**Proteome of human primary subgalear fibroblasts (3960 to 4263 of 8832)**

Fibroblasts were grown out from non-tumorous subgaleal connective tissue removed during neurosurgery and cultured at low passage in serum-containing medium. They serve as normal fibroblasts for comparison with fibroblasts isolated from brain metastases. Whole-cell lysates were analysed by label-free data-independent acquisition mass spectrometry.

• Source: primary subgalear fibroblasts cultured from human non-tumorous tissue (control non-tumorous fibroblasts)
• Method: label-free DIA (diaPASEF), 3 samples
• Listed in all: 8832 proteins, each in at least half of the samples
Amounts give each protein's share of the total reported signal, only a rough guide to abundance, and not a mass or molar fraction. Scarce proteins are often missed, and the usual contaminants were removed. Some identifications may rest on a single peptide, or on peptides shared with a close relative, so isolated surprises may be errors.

3960. NAT1 Arylamine N-acetyltransferase 1  28 ppm
3961. MCM6 DNA replication licensing factor MCM6  28 ppm
3962. DNAH7 Dynein axonemal heavy chain 7  28 ppm
3963. CDKN2A Cyclin-dependent kinase inhibitor 2A  28 ppm
3964. ATP8B1 Phospholipid-transporting ATPase IC  28 ppm
3965. MRPS25 Small ribosomal subunit protein mS25  28 ppm
3966. ALDH1A2 Retinal dehydrogenase 2  28 ppm
3967. WIPF2 WAS/WASL-interacting protein family member 2  28 ppm
3968. KCTD9 BTB/POZ domain-containing protein KCTD9  28 ppm
3969. LDAF1 Lipid droplet assembly factor 1  28 ppm
3970. SURF6 Surfeit locus protein 6  28 ppm
3971. SLC25A20 Mitochondrial carnitine/acylcarnitine carrier protein  28 ppm
3972. SF3B6 Splicing factor 3B subunit 6  28 ppm
3973. FNDC3B Fibronectin type III domain-containing protein 3B  28 ppm
3974. IGSF10 Immunoglobulin superfamily member 10  28 ppm
3975. PTP4A2 Protein tyrosine phosphatase type IVA 2  28 ppm
3976. CDC42BPA Serine/threonine-protein kinase MRCK alpha  28 ppm
3977. NUDT4B Diphosphoinositol polyphosphate phosphohydrolase NUDT4B  28 ppm
3978. STK4 Serine/threonine-protein kinase 4  28 ppm
3979. LSG1 Large subunit GTPase 1 homolog  28 ppm
3980. BAG1 BAG family molecular chaperone regulator 1  28 ppm
3981. DOCK10 Dedicator of cytokinesis protein 10  28 ppm
3982. SLC7A1 High affinity cationic amino acid transporter 1  28 ppm
3983. MRPL13 Large ribosomal subunit protein uL13m  28 ppm
3984. NAA25 N-alpha-acetyltransferase 25, NatB auxiliary subunit  28 ppm
3985. C3orf38 Uncharacterized protein C3orf38  28 ppm
3986. STBD1 Starch-binding domain-containing protein 1  28 ppm
3987. DNAJC16 DnaJ homolog subfamily C member 16  28 ppm
3988. CREB1 Cyclic AMP-responsive element-binding protein 1  28 ppm
3989. TPRKB EKC/KEOPS complex subunit TPRKB  28 ppm
3990. RAVER1 Ribonucleoprotein PTB-binding 1  28 ppm
3991. RAPH1 Ras-associated and pleckstrin homology domains-containing protein 1  28 ppm
3992. DNAJC1 DnaJ homolog subfamily C member 1  28 ppm
3993. DHX8 ATP-dependent RNA helicase DHX8  28 ppm
3994. COPS7B COP9 signalosome complex subunit 7b  28 ppm
3995. RASSF2 Ras association domain-containing protein 2  28 ppm
3996. ZNFX1 NFX1-type zinc finger-containing protein 1  28 ppm
3997. TBC1D10B TBC1 domain family member 10B  28 ppm
3998. TMA7 Translation machinery-associated protein 7  28 ppm
3999. MICOS10 MICOS complex subunit MIC10  28 ppm
4000. MTMR2 Phosphatidylinositol-3,5-bisphosphate 3-phosphatase MTMR2  28 ppm
4001. ARHGEF6 Rho guanine nucleotide exchange factor 6  28 ppm
4002. ALDH3B1 Aldehyde dehydrogenase family 3 member B1  28 ppm
4003. HTATSF1 17S U2 SnRNP complex component HTATSF1  28 ppm
4004. UTP15 U3 small nucleolar RNA-associated protein 15 homolog  28 ppm
4005. ERGIC2 Endoplasmic reticulum-Golgi intermediate compartment protein 2  28 ppm
4006. PRUNE1 Exopolyphosphatase PRUNE1  28 ppm
4007. TMX4 Thioredoxin-related transmembrane protein 4  28 ppm
4008. RAPGEF1 Rap guanine nucleotide exchange factor 1  28 ppm
4009. NOTCH3 Neurogenic locus notch homolog protein 3  28 ppm
4010. SLC6A15 Sodium-dependent neutral amino acid transporter B(0)AT2  28 ppm
4011. C1QTNF5 Complement C1q tumor necrosis factor-related protein 5  28 ppm
4012. BLOC1S5 Biogenesis of lysosome-related organelles complex 1 subunit 5  28 ppm
4013. COG3 Conserved oligomeric Golgi complex subunit 3  28 ppm
4014. NUP35 Nucleoporin NUP35  28 ppm
4015. HNMT Histamine N-methyltransferase  28 ppm
4016. BDP1 Transcription factor TFIIIB component B'' homolog  28 ppm, found in 2 of 3
4017. MYLK Myosin light chain kinase, smooth muscle  28 ppm
4018. EXT2 Exostosin-2  28 ppm
4019. GFPT2 Glutamine--fructose-6-phosphate aminotransferase [isomerizing] 2  28 ppm
4020. LSM8 U6 snRNA-associated Sm-like protein LSm8  28 ppm
4021. MICU1 Calcium uptake protein 1, mitochondrial  28 ppm
4022. ARFRP1 ADP-ribosylation factor-related protein 1  28 ppm
4023. ARPC1A Actin-related protein 2/3 complex subunit 1A  28 ppm
4024. CPSF4 Cleavage and polyadenylation specificity factor subunit 4  28 ppm
4025. NUDCD1 NudC domain-containing protein 1  28 ppm
4026. SCAF4 SR-related and CTD-associated factor 4  28 ppm
4027. OPA3 Optic atrophy 3 protein  28 ppm
4028. LDLRAP1 Low density lipoprotein receptor adapter protein 1  28 ppm
4029. MED29 Mediator of RNA polymerase II transcription subunit 29  28 ppm
4030. GDAP2 Ganglioside-induced differentiation-associated protein 2  28 ppm
4031. PPP1R8 Nuclear inhibitor of protein phosphatase 1  28 ppm
4032. FOXK1 Forkhead box protein K1  28 ppm
4033. ANKRD28 Serine/threonine-protein phosphatase 6 regulatory ankyrin repeat subunit A  28 ppm
4034. RPRD1A Regulation of nuclear pre-mRNA domain-containing protein 1A  28 ppm
4035. DHFR Dihydrofolate reductase  28 ppm
4036. NOB1 RNA-binding protein NOB1  28 ppm
4037. DTX3L E3 ubiquitin-protein ligase DTX3L  27 ppm
4038. PLCH1 1-phosphatidylinositol 4,5-bisphosphate phosphodiesterase eta-1  27 ppm
4039. BORCS8 BLOC-1-related complex subunit 8  27 ppm
4040. CCDC90B Coiled-coil domain-containing protein 90B, mitochondrial  27 ppm
4041. CCDC91 Coiled-coil domain-containing protein 91  27 ppm
4042. ITPRIPL2 Inositol 1,4,5-trisphosphate receptor-interacting protein-like 2  27 ppm
4043. LYPLAL1 Lysophospholipase-like protein 1  27 ppm
4044. SRFBP1 Serum response factor-binding protein 1  27 ppm
4045. FADS1 Acyl-CoA (8-3)-desaturase  27 ppm
4046. PCDHGA12 Protocadherin gamma-A12  27 ppm
4047. KIAA2013 Uncharacterized protein KIAA2013  27 ppm
4048. PSMG3 Proteasome assembly chaperone 3  27 ppm
4049. DENR Density-regulated protein  27 ppm
4050. THTPA Thiamine-triphosphatase  27 ppm
4051. ASF1A Histone chaperone ASF1A  27 ppm
4052. DERL2 Derlin-2  27 ppm
4053. CPNE2 Copine-2  27 ppm
4054. AXL Tyrosine-protein kinase receptor UFO  27 ppm
4055. AVEN Cell death regulator Aven  27 ppm
4056. GRK5 G protein-coupled receptor kinase 5  27 ppm
4057. CIT Citron Rho-interacting kinase  27 ppm
4058. INPP5K Inositol polyphosphate 5-phosphatase K  27 ppm
4059. PAPOLA Poly(A) polymerase alpha  27 ppm
4060. LHPP Phospholysine phosphohistidine inorganic pyrophosphate phosphatase  27 ppm
4061. FARP2 FERM, ARHGEF and pleckstrin domain-containing protein 2  27 ppm
4062. CDH2 Cadherin-2  27 ppm
4063. FBXO7 F-box only protein 7  27 ppm
4064. SLC16A3 Monocarboxylate transporter 4  27 ppm
4065. RHBDD2 Rhomboid domain-containing protein 2  27 ppm
4066. STX18 Syntaxin-18  27 ppm
4067. OTUD6B Deubiquitinase OTUD6B  27 ppm
4068. SLC30A9 Proton-coupled zinc antiporter SLC30A9, mitochondrial  27 ppm
4069. MRPS6 Small ribosomal subunit protein bS6m  27 ppm
4070. RABEPK Rab9 effector protein with kelch motifs  27 ppm
4071. MRPS28 Small ribosomal subunit protein bS1m  27 ppm
4072. SYVN1 E3 ubiquitin-protein ligase synoviolin  27 ppm
4073. FKBP14 Peptidyl-prolyl cis-trans isomerase FKBP14  27 ppm
4074. PLEKHM1 Pleckstrin homology domain-containing family M member 1  27 ppm
4075. SAP18 Histone deacetylase complex subunit SAP18  27 ppm
4076. ATP11C Phospholipid-transporting ATPase IG  27 ppm
4077. NF1 Neurofibromin  27 ppm
4078. PNISR Arginine/serine-rich protein PNISR  27 ppm
4079. SMARCC2 SWI/SNF complex subunit SMARCC2  27 ppm
4080. FITM2 Acyl-coenzyme A diphosphatase FITM2  27 ppm
4081. ELP3 Elongator complex protein 3  27 ppm
4082. RAB2B Ras-related protein Rab-2B  27 ppm
4083. PPFIBP2 Liprin-beta-2  27 ppm
4084. AGO3 Protein argonaute-3  27 ppm
4085. EXOG Nuclease EXOG, mitochondrial  27 ppm
4086. TBC1D24 TBC1 domain family member 24  27 ppm
4087. NR0B1 Nuclear receptor subfamily 0 group B member 1  27 ppm
4088. RPAP3 RNA polymerase II-associated protein 3  27 ppm
4089. ERBB2 Receptor tyrosine-protein kinase erbB-2  27 ppm
4090. BCS1L Mitochondrial chaperone BCS1  27 ppm
4091. TSC1 Hamartin  27 ppm
4092. TAF5L TAF5-like RNA polymerase II p300/CBP-associated factor-associated factor 65 kDa subunit 5L  27 ppm
4093. LMBRD1 Lysosomal cobalamin transport escort protein LMBD1  27 ppm
4094. SMARCB1 SWI/SNF-related matrix-associated actin-dependent regulator of chromatin subfamily B member 1  27 ppm
4095. FBXL8 F-box/LRR-repeat protein 8  27 ppm
4096. DNAJC5 DnaJ homolog subfamily C member 5  27 ppm
4097. ANKHD1 Ankyrin repeat and KH domain-containing protein 1  27 ppm
4098. DEGS1 Sphingolipid delta(4)-desaturase DES1  27 ppm
4099. PTBP3 Polypyrimidine tract-binding protein 3  27 ppm
4100. C1S Complement C1s subcomponent  27 ppm
4101. FAM20B Glycosaminoglycan xylosylkinase  27 ppm
4102. PACSIN3 Protein kinase C and casein kinase substrate in neurons protein 3  27 ppm
4103. RUSF1 RUS family member 1  27 ppm
4104. TMEM205 Transmembrane protein 205  27 ppm
4105. CDKN2C Cyclin-dependent kinase 4 inhibitor C  27 ppm
4106. WDR36 WD repeat-containing protein 36  27 ppm
4107. NDUFS6 NADH dehydrogenase [ubiquinone] iron-sulfur protein 6, mitochondrial  27 ppm
4108. ZC3H18 Zinc finger CCCH domain-containing protein 18  27 ppm
4109. SMC4 Structural maintenance of chromosomes protein 4  27 ppm
4110. CPSF3 Cleavage and polyadenylation specificity factor subunit 3  27 ppm
4111. ZC3H14 Zinc finger CCCH domain-containing protein 14  27 ppm
4112. TDRD3 Tudor domain-containing protein 3  27 ppm
4113. DDX56 Probable ATP-dependent RNA helicase DDX56  27 ppm
4114. TMEM19 Transmembrane protein 19  27 ppm
4115. LYST Lysosomal-trafficking regulator  27 ppm
4116. EOGT EGF domain-specific O-linked N-acetylglucosamine transferase  27 ppm
4117. TMEM59 Transmembrane protein 59  27 ppm
4118. RBM12B RNA-binding protein 12B  27 ppm
4119. MCOLN1 Mucolipin-1  27 ppm
4120. C19orf25 UPF0449 protein C19orf25  27 ppm
4121. ARGLU1 Arginine and glutamate-rich protein 1  27 ppm
4122. AP3M2 AP-3 complex subunit mu-2  27 ppm
4123. MTR Methionine synthase  27 ppm
4124. CFDP1 Craniofacial development protein 1  27 ppm
4125. ARID5B AT-rich interactive domain-containing protein 5B  27 ppm
4126. TANGO2 Transport and Golgi organization protein 2 homolog  27 ppm
4127. UMAD1 UBAP1-MVB12-associated (UMA)-domain containing protein 1  27 ppm
4128. PDE4DIP Myomegalin  27 ppm
4129. MYO19 Unconventional myosin-XIX  27 ppm
4130. CKMT1A Creatine kinase U-type, mitochondrial  27 ppm
4131. AAAS Aladin  27 ppm
4132. TRIM38 E3 ubiquitin-protein ligase TRIM38  27 ppm
4133. TREX1 Three-prime repair exonuclease 1  27 ppm
4134. NUP58 Nucleoporin p58/p45  27 ppm
4135. AACS Acetoacetyl-CoA synthetase  27 ppm
4136. POLR2A DNA-directed RNA polymerase II subunit RPB1  27 ppm
4137. FUCA1 Tissue alpha-L-fucosidase  27 ppm
4138. NAA80 N-alpha-acetyltransferase 80  27 ppm
4139. BCAM Basal cell adhesion molecule  27 ppm
4140. WDR12 Ribosome biogenesis protein WDR12  27 ppm
4141. EIPR1 EARP and GARP complex-interacting protein 1  27 ppm
4142. ASCC1 Activating signal cointegrator 1 complex subunit 1  27 ppm
4143. RTF1 RNA polymerase-associated protein RTF1 homolog  27 ppm
4144. FDX2 Ferredoxin-2, mitochondrial  26 ppm
4145. SHMT1 Serine hydroxymethyltransferase, cytosolic  26 ppm
4146. MLST8 Target of rapamycin complex subunit LST8  26 ppm
4147. ABHD11 sn-1-specific diacylglycerol lipase ABHD11  26 ppm
4148. SNRNP40 U5 small nuclear ribonucleoprotein 40 kDa protein  26 ppm
4149. BCAR1 Breast cancer anti-estrogen resistance protein 1  26 ppm
4150. FAM135B Protein FAM135B  26 ppm
4151. TRAPPC5 Trafficking protein particle complex subunit 5  26 ppm
4152. KIDINS220 Kinase D-interacting substrate of 220 kDa  26 ppm
4153. CTDNEP1 CTD nuclear envelope phosphatase 1  26 ppm
4154. IPO13 Importin-13  26 ppm
4155. CD8B2/CD8B T-cell surface glycoprotein CD8 beta-2 chain  26 ppm
4156. DDX50 ATP-dependent RNA helicase DDX50  26 ppm
4157. NECAP1 Adaptin ear-binding coat-associated protein 1  26 ppm
4158. CYLD Ubiquitin carboxyl-terminal hydrolase CYLD  26 ppm
4159. ARHGEF17 Rho guanine nucleotide exchange factor 17  26 ppm
4160. METTL9 Protein-L-histidine N-pros-methyltransferase  26 ppm
4161. ZC3HAV1L Zinc finger CCCH-type antiviral protein 1-like  26 ppm
4162. DAAM2 Disheveled-associated activator of morphogenesis 2  26 ppm
4163. DCX Neuronal migration protein doublecortin  26 ppm
4164. GNL2 Nucleolar GTP-binding protein 2  26 ppm
4165. KRR1 KRR1 small subunit processome component homolog  26 ppm
4166. TACC2 Transforming acidic coiled-coil-containing protein 2  26 ppm
4167. BUD31 Protein BUD31 homolog  26 ppm
4168. DNM3 Dynamin-3  26 ppm
4169. RBM33 RNA-binding protein 33  26 ppm
4170. PPP6R3 Serine/threonine-protein phosphatase 6 regulatory subunit 3  26 ppm
4171. JAM3 Junctional adhesion molecule C  26 ppm
4172. ZDHHC5 Palmitoyltransferase ZDHHC5  26 ppm
4173. RGS22 Regulator of G-protein signaling 22  26 ppm
4174. RAPGEF2 Rap guanine nucleotide exchange factor 2  26 ppm
4175. THADA tRNA (32-2'-O)-methyltransferase regulator THADA  26 ppm
4176. RFT1 Man(5)GlcNAc(2)-PP-dolichol translocation protein RFT1  26 ppm
4177. NHERF1 Na(+)/H(+) exchange regulatory cofactor NHE-RF1  26 ppm
4178. DYM Dymeclin  26 ppm
4179. AFTPH Aftiphilin  26 ppm
4180. CEP131 Centrosomal protein of 131 kDa  26 ppm
4181. ENY2 Transcription and mRNA export factor ENY2  26 ppm
4182. HEATR3 HEAT repeat-containing protein 3  26 ppm
4183. CTCF Transcriptional repressor CTCF  26 ppm
4184. DTNA Dystrobrevin alpha  26 ppm
4185. PTPRS Receptor-type tyrosine-protein phosphatase S  26 ppm
4186. TRAPPC11 Trafficking protein particle complex subunit 11  26 ppm
4187. CTR9 RNA polymerase-associated protein CTR9 homolog  26 ppm
4188. PIGU GPI-anchor transamidase component PIGU  26 ppm
4189. QPCTL Glutaminyl-peptide cyclotransferase-like protein  26 ppm
4190. KNTC1 Kinetochore-associated protein 1  26 ppm
4191. EMG1 Ribosomal RNA small subunit methyltransferase NEP1  26 ppm
4192. BCL2L1 Bcl-2-like protein 1  26 ppm
4193. WDR48 WD repeat-containing protein 48  26 ppm
4194. TMEM160 Transmembrane protein 160  26 ppm
4195. PBRM1 Protein polybromo-1  26 ppm
4196. C8orf33 UPF0488 protein C8orf33  26 ppm
4197. FGD4 FYVE, RhoGEF and PH domain-containing protein 4  26 ppm
4198. GSPT2 Eukaryotic peptide chain release factor GTP-binding subunit ERF3B  26 ppm
4199. SGPL1 Sphingosine-1-phosphate lyase 1  26 ppm
4200. SEC22A Vesicle-trafficking protein SEC22a  26 ppm
4201. TRIM21 E3 ubiquitin-protein ligase TRIM21  26 ppm
4202. SPAG7 Sperm-associated antigen 7  26 ppm
4203. XPR1 Solute carrier family 53 member 1  26 ppm
4204. SMARCE1 SWI/SNF-related matrix-associated actin-dependent regulator of chromatin subfamily E member 1  26 ppm
4205. PPAN Suppressor of SWI4 1 homolog  26 ppm
4206. COG2 Conserved oligomeric Golgi complex subunit 2  26 ppm
4207. DIDO1 Death-inducer obliterator 1  26 ppm
4208. TMEM200A Transmembrane protein 200A  26 ppm
4209. NCOA5 Nuclear receptor coactivator 5  26 ppm
4210. ELAC2 Zinc phosphodiesterase ELAC protein 2  26 ppm
4211. FGFR1 Fibroblast growth factor receptor 1  26 ppm
4212. STK38L Serine/threonine-protein kinase 38-like  26 ppm
4213. CORO7 Coronin-7  26 ppm
4214. IK Protein Red  26 ppm
4215. DDX31 ATP-dependent DNA helicase DDX31  26 ppm
4216. GNB1L Guanine nucleotide-binding protein subunit beta-like protein 1  26 ppm
4217. MAN1C1 Mannosyl-oligosaccharide 1,2-alpha-mannosidase IC  26 ppm
4218. SUGP2 SURP and G-patch domain-containing protein 2  26 ppm
4219. TP53RK EKC/KEOPS complex subunit TP53RK  26 ppm
4220. GOLGA1 Golgin subfamily A member 1  26 ppm
4221. FNDC3A Fibronectin type-III domain-containing protein 3A  26 ppm
4222. SDAD1 Protein SDA1 homolog  26 ppm
4223. C15orf40 UPF0235 protein C15orf40  26 ppm
4224. CETN2 Centrin-2  26 ppm
4225. ZSWIM8 Zinc finger SWIM domain-containing protein 8  25 ppm
4226. CDK11B Cyclin-dependent kinase 11B  25 ppm
4227. IRF9 Interferon regulatory factor 9  25 ppm
4228. PLSCR4 Phospholipid scramblase 4  25 ppm
4229. DHRS1 Dehydrogenase/reductase SDR family member 1  25 ppm
4230. ARFGAP2 ADP-ribosylation factor GTPase-activating protein 2  25 ppm
4231. RTN2 Reticulon-2  25 ppm
4232. STXBP2 Syntaxin-binding protein 2  25 ppm
4233. DDX18 ATP-dependent RNA helicase DDX18  25 ppm
4234. DDX47 Probable ATP-dependent RNA helicase DDX47  25 ppm
4235. PVR Poliovirus receptor  25 ppm
4236. SORBS2 Sorbin and SH3 domain-containing protein 2  25 ppm
4237. MAP3K20 Mitogen-activated protein kinase kinase kinase 20  25 ppm
4238. MAPKAPK2 MAP kinase-activated protein kinase 2  25 ppm
4239. PDCL3 Phosducin-like protein 3  25 ppm
4240. IMPACT Protein IMPACT  25 ppm
4241. CPSF1 Cleavage and polyadenylation specificity factor subunit 1  25 ppm
4242. NISCH Nischarin  25 ppm
4243. TRIM59 Tripartite motif-containing protein 59  25 ppm
4244. RASA2 Ras GTPase-activating protein 2  25 ppm
4245. RTF2 Replication termination factor 2  25 ppm
4246. RCC1L RCC1-like G exchanging factor-like protein  25 ppm
4247. TET2 Methylcytosine dioxygenase TET2  25 ppm, found in 2 of 3
4248. KHDRBS3 KH domain-containing, RNA-binding, signal transduction-associated protein 3  25 ppm
4249. NEMP1 Nuclear envelope integral membrane protein 1  25 ppm
4250. RAB11FIP2 Rab11 family-interacting protein 2  25 ppm
4251. METTL16 RNA N(6)-adenosine-methyltransferase METTL16  25 ppm
4252. ACBD5 Acyl-CoA-binding domain-containing protein 5  25 ppm
4253. SLC25A40 Mitochondrial glutathione transporter SLC25A40  25 ppm
4254. DVL2 Segment polarity protein dishevelled homolog DVL-2  25 ppm
4255. MEPCE 7SK snRNA methylphosphate capping enzyme  25 ppm
4256. MTURN Maturin  25 ppm
4257. IRAK4 Interleukin-1 receptor-associated kinase 4  25 ppm
4258. GUSB Beta-glucuronidase  25 ppm
4259. MRPL27 Large ribosomal subunit protein bL27m  25 ppm
4260. LRRC15 Leucine-rich repeat-containing protein 15  25 ppm
4261. PARD3B Partitioning defective 3 homolog B  25 ppm
4262. OSBPL5 Oxysterol-binding protein-related protein 5  25 ppm
4263. DTNBP1 Dysbindin  25 ppm